## TG 22:4_34:1

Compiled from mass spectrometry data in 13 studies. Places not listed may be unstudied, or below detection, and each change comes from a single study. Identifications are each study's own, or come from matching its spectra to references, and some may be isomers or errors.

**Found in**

blood plasma (Homo sapiens) | 3 studies
liver (Mus musculus) | 2 studies
blood serum (Homo sapiens) | 1 study
umbilical cord blood plasma (Homo sapiens) | 1 study
MCF-7 cells (Homo sapiens) | 1 study
A549 cells (Homo sapiens) | 1 study
T3M4 cells (Homo sapiens) | 1 study
bone marrow-derived macrophages (Mus musculus) | 1 study
liver tumor (Mus musculus) | 1 study
white adipose tissue (Myotis lucifugus) | 1 study

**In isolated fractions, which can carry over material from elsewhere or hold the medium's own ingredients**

SH-SY5Y cells, endolysosomes (Homo sapiens) | 1 study

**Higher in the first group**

acetylated LDL preload vs untreated [bone marrow-derived macrophages from male C57BL/6J mice]: 12× (n=4)
TLR3 ligand (48 h) vs untreated [bone marrow-derived macrophages from male C57BL/6J mice]: 28× (n=4)
TLR4 ligand (48 h) vs untreated [bone marrow-derived macrophages from male C57BL/6J mice]: 32× (n=4)
TLR2 ligand (48 h) vs no ligand, both preloaded with acetylated LDL [bone marrow-derived macrophages from male C57BL/6J mice]: 1.6× (n=4); this study has 3 more such comparisons
TLR3 ligand (24 h) vs untreated [bone marrow-derived macrophages differentiated in culture from C57BL/6J mice]: 8.9× (n=4)
TLR4 ligand (24 h) vs untreated [bone marrow-derived macrophages differentiated in culture from C57BL/6J mice]: 4× (n=4)
TLR3 ligand (48 h) vs untreated [bone marrow-derived macrophages differentiated in culture from C57BL/6J mice]: 30× (n=4)
TLR4 ligand (48 h) vs untreated [bone marrow-derived macrophages differentiated in culture from C57BL/6J mice]: 9.8× (n=4)
TLR7 ligand (48 h) vs untreated [bone marrow-derived macrophages differentiated in culture from C57BL/6J mice]: 2.6× (n=4)
TLR4 ligand (48 h) vs untreated, TRIF knockout [bone marrow-derived macrophages from C57BL/6J mice]: 3.4× (n=3)
TLR3 ligand (48 h) vs untreated [bone marrow-derived macrophages from C57BL/6J mice]: 40× (n=4)
TLR4 ligand (48 h) vs untreated [bone marrow-derived macrophages from C57BL/6J mice]: 12× (n=4)
TLR7 ligand (48 h) vs untreated [bone marrow-derived macrophages from C57BL/6J mice]: 6.8× (n=4)
TLR9 ligand (48 h) vs untreated [bone marrow-derived macrophages from C57BL/6J mice]: 2.7× (n=4)
TLR4 ligand (48 h) vs untreated, in MyD88 knockout [bone marrow-derived macrophages from C57BL/6J mice]: 2.5× (n=4)
interferon-gamma vs untreated [bone marrow-derived macrophages from C57BL/6J mice, wild-type]: 2.9× (n=4)
TLR3 ligand vs untreated [bone marrow-derived macrophages from C57BL/6J mice, wild-type]: 15× (n=4)
TLR4 ligand vs untreated [bone marrow-derived macrophages from C57BL/6J mice, wild-type]: 4.7× (n=4)
TLR4 ligand plus interferon-gamma vs untreated [bone marrow-derived macrophages from C57BL/6J mice, wild-type]: 14× (n=4); this study has 3 more such comparisons
high fat diet vs control diet, both PBS injected [liver of adult male C57BL/6N mice]: 15× (n=4)
giredestrant (7 days) vs DMSO [human MCF-7 breast cancer cells]: 2.7× (n=4)
giredestrant (1 nM, 7 days) vs DMSO [human MCF-7 breast cancer cells]: 2.3× (n=4)
palbociclib (200 nM, 7 days) vs DMSO [human MCF-7 breast cancer cells]: 2.1× (n=4)
giredestrant plus palbociclib (7 days) vs DMSO [human MCF-7 breast cancer cells]: 6.6× (n=4)
giredestrant (1 nM, 7 days) vs DMSO [human T-47D breast cancer cells]: 2× (n=4)
palbociclib (200 nM, 7 days) vs DMSO [human T-47D breast cancer cells]: 1.8× (n=4)
giredestrant plus palbociclib (7 days) vs DMSO [human T-47D breast cancer cells]: 2.2× (n=4)

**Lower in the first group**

TLR9 ligand (48 h) vs untreated [bone marrow-derived macrophages from male C57BL/6J mice]: 1.5× (n=4)